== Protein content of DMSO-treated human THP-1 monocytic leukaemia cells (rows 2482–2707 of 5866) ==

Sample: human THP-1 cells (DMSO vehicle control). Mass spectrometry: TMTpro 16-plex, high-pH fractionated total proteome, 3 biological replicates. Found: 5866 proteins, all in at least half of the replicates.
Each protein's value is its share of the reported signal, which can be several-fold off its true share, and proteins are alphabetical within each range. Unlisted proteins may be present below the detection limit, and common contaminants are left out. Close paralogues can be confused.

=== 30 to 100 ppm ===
Gene,Accession,Description
ABHD16A,O95870,Phosphatidylserine lipase ABHD16A
ACYP1,P07311,Acylphosphatase-1
AFG2A,Q8NB90,ATPase family gene 2 protein homolog A
ANAPC2,Q9UJX6,Anaphase-promoting complex subunit 2
ANKMY2,Q8IV38,Ankyrin repeat and MYND domain-containing protein 2
APMAP,Q9HDC9,Adipocyte plasma membrane-associated protein
ARFGAP1,Q8N6T3,ADP-ribosylation factor GTPase-activating protein 1
ARFGEF2,Q9Y6D5,Brefeldin A-inhibited guanine nucleotide-exchange protein 2
ARHGEF7,Q14155,Rho guanine nucleotide exchange factor 7
ARIH1,Q9Y4X5,E3 ubiquitin-protein ligase ARIH1
ARL6IP4,Q66PJ3,ADP-ribosylation factor-like protein 6-interacting protein 4
ARPC1A,Q92747,Actin-related protein 2/3 complex subunit 1A
ASAH1,Q13510,Acid ceramidase
ASAP1,Q9ULH1,"Arf-GAP with SH3 domain, ANK repeat and PH domain-containing protein 1"
ASCC2,Q9H1I8,Activating signal cointegrator 1 complex subunit 2
ASF1B,Q9NVP2,Histone chaperone ASF1B
ATP11B,Q9Y2G3,Phospholipid-transporting ATPase IF
ATP6AP1,Q15904,V-type proton ATPase subunit S1
BCKDHA,P12694,"2-oxoisovalerate dehydrogenase subunit alpha, mitochondrial"
BECN1,Q14457,Beclin-1
BLM,P54132,RecQ-like DNA helicase BLM
BMI1,P35226,Polycomb complex protein BMI-1
BRAT1,Q6PJG6,Integrator complex assembly factor BRAT1
BUB1,O43683,Mitotic checkpoint serine/threonine-protein kinase BUB1
CAAP1,Q9H8G2,Caspase activity and apoptosis inhibitor 1
CALCOCO2,Q13137,Calcium-binding and coiled-coil domain-containing protein 2
CASP2,P42575,Caspase-2
CBL,P22681,E3 ubiquitin-protein ligase CBL
CCDC25,Q86WR0,Coiled-coil domain-containing protein 25
CCDC6,Q16204,Coiled-coil domain-containing protein 6
CCDC88A,Q3V6T2,Girdin
CCZ1B,P86790,Vacuolar fusion protein CCZ1 homolog B
CD74,P04233,HLA class II histocompatibility antigen gamma chain
CEP350,Q5VT06,Centrosome-associated protein 350
CHD3,Q12873,Chromodomain-helicase-DNA-binding protein 3
CHML,P26374,Rab proteins geranylgeranyltransferase component A 2
CHMP1B,Q7LBR1,Charged multivesicular body protein 1b
CIAO1,O76071,Probable cytosolic iron-sulfur protein assembly protein CIAO1
CISD1,Q9NZ45,CDGSH iron-sulfur domain-containing protein 1
CLTB,P09497,Clathrin light chain B
COG4,Q9H9E3,Conserved oligomeric Golgi complex subunit 4
COMMD4,Q9H0A8,COMM domain-containing protein 4
CTBP1,Q13363,C-terminal-binding protein 1
CTSB,P07858,Cathepsin B
CZIB,Q9NWV4,CXXC motif containing zinc binding protein
DAP3,P51398,Small ribosomal subunit protein mS29
DCTD,P32321,Deoxycytidylate deaminase
DCTN4,Q9UJW0,Dynactin subunit 4
DDI2,Q5TDH0,Protein DDI1 homolog 2
DDRGK1,Q96HY6,DDRGK domain-containing protein 1
DENND3,A2RUS2,DENN domain-containing protein 3
DGKZ,Q13574,Diacylglycerol kinase zeta
DHCR24,Q15392,Delta(24)-sterol reductase
DNTTIP1,Q9H147,Deoxynucleotidyltransferase terminal-interacting protein 1
DOK2,O60496,Docking protein 2
DPM1,O60762,Dolichol-phosphate mannosyltransferase subunit 1
EFR3A,Q14156,Protein EFR3 homolog A
EIF6,P56537,Eukaryotic translation initiation factor 6
EMC2,Q15006,ER membrane protein complex subunit 2
ERCC3,P19447,General transcription and DNA repair factor IIH helicase/translocase subunit XPB
EVI2B,P34910,Protein EVI2B
EXO5,Q9H790,Exonuclease V
EXOC6,Q8TAG9,Exocyst complex component 6
EXOSC6,Q5RKV6,Exosome complex component MTR3
EZH2,Q15910,Histone-lysine N-methyltransferase EZH2
FAM107B,Q9H098,Protein FAM107B
FAR1,Q8WVX9,Fatty acyl-CoA reductase 1
FBXO4,Q9UKT5,F-box only protein 4
FEM1B,Q9UK73,Protein fem-1 homolog B
FNBP4,Q8N3X1,Formin-binding protein 4
FOXP1,Q9H334,Forkhead box protein P1
GADD45GIP1,Q8TAE8,Large ribosomal subunit protein mL64
GATAD2A,Q86YP4,Transcriptional repressor p66-alpha
GATM,P50440,"Glycine amidinotransferase, mitochondrial"
GCC2,Q8IWJ2,GRIP and coiled-coil domain-containing protein 2
GFUS,Q13630,GDP-L-fucose synthase
GGA1,Q9UJY5,ADP-ribosylation factor-binding protein GGA1
GGPS1,O95749,Geranylgeranyl pyrophosphate synthase
GK,P32189,Glycerol kinase
GMEB1,Q9Y692,Glucocorticoid modulatory element-binding protein 1
GNAS,Q5JWF2,Guanine nucleotide-binding protein G(s) subunit alpha isoforms XLas
GOLIM4,O00461,Golgi integral membrane protein 4
GOLM2,Q6P4E1,Protein GOLM2
GTF2E1,P29083,General transcription factor IIE subunit 1
GTF2H1,P32780,General transcription factor IIH subunit 1
GTPBP10,A4D1E9,GTP-binding protein 10
GYS1,P13807,"Glycogen [starch] synthase, muscle"
H2BC21,Q16778,Histone H2B type 2-E
HARS2,P49590,"Histidine--tRNA ligase, mitochondrial"
HLTF,Q14527,Helicase-like transcription factor
HMG20A,Q9NP66,High mobility group protein 20A
HMGCL,P35914,"Hydroxymethylglutaryl-CoA lyase, mitochondrial"
HSF1,Q00613,Heat shock factor protein 1
ITSN2,Q9NZM3,Intersectin-2
KAT8,Q9H7Z6,Histone acetyltransferase KAT8
KCTD10,Q9H3F6,BTB/POZ domain-containing adapter for CUL3-mediated RhoA degradation protein 3
KEAP1,Q14145,Kelch-like ECH-associated protein 1
KIF13B,Q9NQT8,Kinesin-like protein KIF13B
KIFBP,Q96EK5,KIF-binding protein
KNL1,Q8NG31,Outer kinetochore KNL1 complex subunit KNL1
KYAT3,Q6YP21,Kynurenine--oxoglutarate transaminase 3
LEMD3,Q9Y2U8,Inner nuclear membrane protein Man1
LRBA,P50851,Lipopolysaccharide-responsive and beige-like anchor protein
MAP3K4,Q9Y6R4,Mitogen-activated protein kinase kinase kinase 4
MAP4K4,O95819,Mitogen-activated protein kinase kinase kinase kinase 4
MAPK9,P45984,Mitogen-activated protein kinase 9
MED14,O60244,Mediator of RNA polymerase II transcription subunit 14
MED15,Q96RN5,Mediator of RNA polymerase II transcription subunit 15
MED8,Q96G25,Mediator of RNA polymerase II transcription subunit 8
MORF4L2,Q15014,Mortality factor 4-like protein 2
MRI1,Q9BV20,Methylthioribose-1-phosphate isomerase
MRPL15,Q9P015,Large ribosomal subunit protein uL15m
MRPL40,Q9NQ50,Large ribosomal subunit protein mL40
MTCH1,Q9NZJ7,Mitochondrial carrier homolog 1
MTR,Q99707,Methionine synthase
NBAS,A2RRP1,NBAS subunit of NRZ tethering complex
NCAM2,O15394,Neural cell adhesion molecule 2
NCF2,P19878,Neutrophil cytosol factor 2
NCLN,Q969V3,BOS complex subunit NCLN
NDUFA10,O95299,"NADH dehydrogenase [ubiquinone] 1 alpha subcomplex subunit 10, mitochondrial"
NDUFA13,Q9P0J0,NADH dehydrogenase [ubiquinone] 1 alpha subcomplex subunit 13
NDUFA6,P56556,NADH dehydrogenase [ubiquinone] 1 alpha subcomplex subunit 6
NDUFB3,O43676,NADH dehydrogenase [ubiquinone] 1 beta subcomplex subunit 3
NDUFS4,O43181,"NADH dehydrogenase [ubiquinone] iron-sulfur protein 4, mitochondrial"
NDUFS6,O75380,"NADH dehydrogenase [ubiquinone] iron-sulfur protein 6, mitochondrial"
NDUFV3,P56181,"NADH dehydrogenase [ubiquinone] flavoprotein 3, mitochondrial"
NELFCD,Q8IXH7,Negative elongation factor C/D
NGDN,Q8NEJ9,Neuroguidin
NQO1,P15559,NAD(P)H dehydrogenase [quinone] 1
NSDHL,Q15738,"Sterol-4-alpha-carboxylate 3-dehydrogenase, decarboxylating"
NSMCE3,Q96MG7,Non-structural maintenance of chromosomes element 3 homolog
NUBP1,P53384,Cytosolic Fe-S cluster assembly factor NUBP1
NUDT3,O95989,Diphosphoinositol polyphosphate phosphohydrolase 1
NUP58,Q9BVL2,Nucleoporin p58/p45
NXN,Q6DKJ4,Nucleoredoxin
OCIAD1,Q9NX40,OCIA domain-containing protein 1
OCRL,Q01968,Inositol polyphosphate 5-phosphatase OCRL
ORC4,O43929,Origin recognition complex subunit 4
OSTC,Q9NRP0,Oligosaccharyltransferase complex subunit OSTC
OXA1L,Q15070,Mitochondrial inner membrane protein OXA1L
PCK2,Q16822,"Phosphoenolpyruvate carboxykinase [GTP], mitochondrial"
PDCD10,Q9BUL8,Programmed cell death protein 10
PDPR,Q8NCN5,"Pyruvate dehydrogenase phosphatase regulatory subunit, mitochondrial"
PDXK,O00764,Pyridoxal kinase
PGM3,O95394,Phosphoacetylglucosamine mutase
PGRMC1,O00264,Membrane-associated progesterone receptor component 1
PHPT1,Q9NRX4,14 kDa phosphohistidine phosphatase
PI4KB,Q9UBF8,Phosphatidylinositol 4-kinase beta
PIP4K2B,P78356,Phosphatidylinositol 5-phosphate 4-kinase type-2 beta
PLBD2,Q8NHP8,Putative phospholipase B-like 2
PLRG1,O43660,Pleiotropic regulator 1
POLR1G,O15446,DNA-directed RNA polymerase I subunit RPA34
POLR2E,P19388,"DNA-directed RNA polymerases I, II, and III subunit RPABC1"
PPP1R21,Q6ZMI0,Protein phosphatase 1 regulatory subunit 21
PPP4R1,Q8TF05,Serine/threonine-protein phosphatase 4 regulatory subunit 1
PRC1,O43663,Protein regulator of cytokinesis 1
PRDX4,Q13162,Peroxiredoxin-4
PREPL,Q4J6C6,Prolyl endopeptidase-like
PRKAA1,Q13131,5'-AMP-activated protein kinase catalytic subunit alpha-1
PRXL2A,Q9BRX8,Peroxiredoxin-like 2A
PSMB5,P28074,Proteasome subunit beta type-5
PSMB6,P28072,Proteasome subunit beta type-6
PXK,Q7Z7A4,PX domain-containing protein kinase-like protein
PYM1,Q9BRP8,Partner of Y14 and mago
QNG1,Q5T6V5,Queuosine 5'-phosphate N-glycosylase/hydrolase
RAB8A,P61006,Ras-related protein Rab-8A
RAD23A,P54725,UV excision repair protein RAD23 homolog A
RPL27,P61353,Large ribosomal subunit protein eL27
RPL29,P47914,Large ribosomal subunit protein eL29
RPL36,Q9Y3U8,Large ribosomal subunit protein eL36
RPRD1B,Q9NQG5,Regulation of nuclear pre-mRNA domain-containing protein 1B
RPS27,P42677,Small ribosomal subunit protein eS27
RRP7A,Q9Y3A4,Ribosomal RNA-processing protein 7 homolog A
SAP30BP,Q9UHR5,SAP30-binding protein
SEC62,Q99442,Translocation protein SEC62
SEH1L,Q96EE3,Nucleoporin SEH1
SETX,Q7Z333,Probable helicase senataxin
SHMT1,P34896,"Serine hydroxymethyltransferase, cytosolic"
SMC6,Q96SB8,Structural maintenance of chromosomes protein 6
SNRPA1,P09661,U2 small nuclear ribonucleoprotein A'
SNU13,P55769,NHP2-like protein 1
SORD,Q00796,Sorbitol dehydrogenase
SPC25,Q9HBM1,Kinetochore protein Spc25
SREK1,Q8WXA9,Splicing regulatory glutamine/lysine-rich protein 1
SRSF2,Q01130,Serine/arginine-rich splicing factor 2
STAG1,Q8WVM7,Cohesin subunit SA-1
STK24,Q9Y6E0,Serine/threonine-protein kinase 24
STX12,Q86Y82,Syntaxin-12
SULT1A1,P50225,Sulfotransferase 1A1
TAF7,Q15545,Transcription initiation factor TFIID subunit 7
TAX1BP1,Q86VP1,Tax1-binding protein 1
TBC1D10B,Q4KMP7,TBC1 domain family member 10B
TBC1D13,Q9NVG8,TBC1 domain family member 13
TIMM13,Q9Y5L4,Mitochondrial import inner membrane translocase subunit Tim13
TLR2,O60603,Toll-like receptor 2
TMED4,Q7Z7H5,Transmembrane emp24 domain-containing protein 4
TMED5,Q9Y3A6,Transmembrane emp24 domain-containing protein 5
TOE1,Q96GM8,Target of EGR1 protein 1
TRAPPC11,Q7Z392,Trafficking protein particle complex subunit 11
TRIM24,O15164,Transcription intermediary factor 1-alpha
TTC27,Q6P3X3,Tetratricopeptide repeat protein 27
TTI1,O43156,TELO2-interacting protein 1 homolog
TXNDC9,O14530,Thioredoxin domain-containing protein 9
TXNIP,Q9H3M7,Thioredoxin-interacting protein
UBE2S,Q16763,Ubiquitin-conjugating enzyme E2 S
UBLCP1,Q8WVY7,Ubiquitin-like domain-containing CTD phosphatase 1
UBP1,Q9NZI7,Upstream-binding protein 1
UBQLN4,Q9NRR5,Ubiquilin-4
UQCC2,Q9BRT2,Ubiquinol-cytochrome c reductase complex assembly factor 2
UQCR10,Q9UDW1,Cytochrome b-c1 complex subunit 9
UQCRH,P07919,"Cytochrome b-c1 complex subunit 6, mitochondrial"
USP1,O94782,Ubiquitin carboxyl-terminal hydrolase 1
USP13,Q92995,Ubiquitin carboxyl-terminal hydrolase 13
VPS39,Q96JC1,Vam6/Vps39-like protein
WARS2,Q9UGM6,"Tryptophan--tRNA ligase, mitochondrial"
WASF2,Q9Y6W5,Actin-binding protein WASF2
WASH2P,Q6VEQ5,WAS protein family homolog 2
WBP4,O75554,WW domain-binding protein 4
WIZ,O95785,Protein Wiz
YKT6,O15498,Synaptobrevin homolog YKT6
ZBED1,O96006,E3 SUMO-protein ligase ZBED1
ZC3HC1,Q86WB0,Zinc finger C3HC-type protein 1
ZMYM4,Q5VZL5,Zinc finger MYM-type protein 4
ZMYND8,Q9ULU4,MYND-type zinc finger-containing chromatin reader ZMYND8
ZNF622,Q969S3,Cytoplasmic 60S subunit biogenesis factor ZNF622
ZWILCH,Q9H900,Protein zwilch homolog